ARG1, Arginase-1, Sus scrofa

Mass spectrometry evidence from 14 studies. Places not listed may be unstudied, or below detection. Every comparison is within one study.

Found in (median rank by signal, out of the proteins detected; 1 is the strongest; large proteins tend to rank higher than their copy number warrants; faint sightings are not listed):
monocyte-derived macrophages (Sus scrofa with Suid alphaherpesvirus 1)  no. 7 of 200 (1 study)
peripheral blood mononuclear cells  no. 60 of 2800 (1 study)
liver  no. 120 of 3700 (2 studies, 110 to 120)
liver  no. 110 of 1500 (1 study)
monocyte-derived macrophages  no. 120 of 270 (2 studies, 7 to 230)
monocyte-derived macrophages (Sus scrofa with African swine fever virus)  no. 160 of 420 (2 studies, 12 to 300)
anterior pituitary cells  no. 2000 of 6400 (1 study)
right atrium  no. 2200 of 5200 (1 study)
lung  no. 2600 of 6100 (1 study)
endometrium  no. 2500 of 5100 (1 study)
left ventricle  no. 3200 of 5000 (1 study)
right ventricle  no. 3200 of 5000 (1 study)

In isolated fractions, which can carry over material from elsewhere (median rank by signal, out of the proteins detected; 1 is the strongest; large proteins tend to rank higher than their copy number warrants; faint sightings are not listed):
liver, microsomes  no. 70 of 1600 (1 study)
liver, cytosol  no. 82 of 1300 (1 study)
liver, microsomes  no. 120 of 1800 (1 study)

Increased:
240 days vs 60 days of age [backfat of Ningxiang barrow pigs]: 1.6-fold (n=3)
MIDY (mutant INS gene induced diabetes) vs wild type [liver of two-year-old female pigs]: 1.8-fold (n=4)

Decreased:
postnatal day 28 vs adult [liver microsomes of Göttingen minipigs]: 2.1-fold (n=4)
postnatal day 7 vs adult [liver microsomes of Göttingen minipigs]: 1.8-fold (n=4)
postnatal day 3 vs adult [liver microsomes of Göttingen minipigs]: 2.3-fold (n=4)
postnatal day 1 vs adult [liver microsomes of Göttingen minipigs]: 2.5-fold (n=4)
gestational day 108 vs adult [liver microsomes of Göttingen minipigs]: 3.3-fold (n=4)